Azi2, 5-azacytidine-induced protein 2, Mus musculus

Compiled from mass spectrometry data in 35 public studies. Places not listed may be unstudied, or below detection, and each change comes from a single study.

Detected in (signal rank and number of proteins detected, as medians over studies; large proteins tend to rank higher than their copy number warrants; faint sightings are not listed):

- E0771 cells  rank 2800 of 6000 (1 study)
- glomerulus  rank 3500 of 7400 (2 studies, 2900 to 4100)
- hypothalamus  rank 3500 of 6300 (1 study)
- prefrontal cortex  rank 3600 of 6400 (1 study)
- lung  rank 4600 of 9700 (1 study)
- pancreas  rank 4200 of 7900 (1 study)
- subcutaneous adipose tissue  rank 4400 of 8700 (1 study)
- visceral adipose tissue  rank 4600 of 8700 (1 study)
- spermatocytes  rank 4100 of 7000 (1 study)
- mast cells  rank 4100 of 6600 (1 study)
- round spermatids  rank 4300 of 7000 (1 study)
- striatum  rank 4400 of 7000 (2 studies, 3400 to 5300)
- brain  rank 5100 of 9400 (3 studies, 4900 to 5600)
- brown adipose tissue  rank 4700 of 7900 (1 study)
- thalamus  rank 5000 of 8800 (1 study)
- primary neurons  rank 5200 of 9200 (1 study)
- cerebral cortex  rank 4800 of 7000 (3 studies, 2700 to 5800)
- bone marrow-derived macrophages  rank 5200 of 8000 (2 studies, 5200 to 5300)
- hippocampus  rank 5000 of 7300 (1 study)
- glomeruli  rank 6200 of 9700 (1 study)

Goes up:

- LPS (100 ng/ml, 24 h) vs untrained, in macrophages differentiated in culture from mouse Hoxb8 progenitors with M-CSF: 2.3× (n=4)
- poly(I:C) (10 µg/ml, 24 h) vs untrained, in macrophages differentiated in culture from mouse Hoxb8 progenitors with M-CSF: 2.6× (n=4)
- IL-4 vs untreated, in cultured primary mouse mast cells: 1.7× (n=4)
- IgE and IL-4 vs untreated, in cultured primary mouse mast cells: 1.6× (n=4)
- APP NL-G-F knock-in vs wild type, 12 months old, in CD11b-positive microglia isolated from cerebrum of mice: 13× (n=3)
- postnatal day 5 vs day 2, in oocytes isolated from mouse ovaries: 2.2× (n=6)
- beta-cell Vps41 knockout vs floxed control, in pancreatic islets of female mice: 4.5× (n=3)

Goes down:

- Myc knockout vs control, in splenic follicular B cells from mice, sorted and activated in culture with anti-IgM and IL-4 for 24 h: 1.6× (n=3)
- TLR9 ligand added vs none, in wild-type B cells stimulated with anti-IgM and anti-CD40, in splenic CD23+ B cells from mice, purified and stimulated in vitro: 1.6× (n=4)
- TLR9 ligand added vs none, in Rock1 knockout B cells stimulated with anti-IgM and anti-CD40, in splenic CD23+ B cells from mice, purified and stimulated in vitro: 1.4× (n=4)
- postnatal day 10 vs day 5, in oocytes isolated from mouse ovaries: 2.6× (n=6)
- 24 h 2D culture of primary hepatocytes vs whole liver, in primary hepatocytes isolated from liver of adult male C57BL/6NTac mice and 2D-cultured vs liver of adult male C57BL/6NTac mice: quantified only in Liver (n=8)

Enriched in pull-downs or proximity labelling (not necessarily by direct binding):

- Homer1 turboID vs cytosolic turboID, in streptavidin pull-downs of biotinylated proteins from mouse cortical neurons: 2.3× (n=2)
- TBK1 pull-down vs GFP alone, in affinity pull-downs from cultured mouse cells: quantified only in TBK1 bait (n=8)
- Homer1 intrabody-TurboID vs control TurboID, in biotinylated proteins captured from hippocampal CA1 pyramidal neurons of mice: 7.6× (n=4)
- IL-17 stimulation (15 min) vs post-lysis control, in IL-17 receptor complex pull-downs from mouse ST2 cells: quantified only in IL-17 stimulated (n=5)
- SF-IL-17A stimulation of cells (15 min) vs SF-IL-17A added after lysis, in SF-IL-17A tandem affinity pull-downs from mouse ST2 stromal cells: quantified only in IL-17A stimulated (n=13)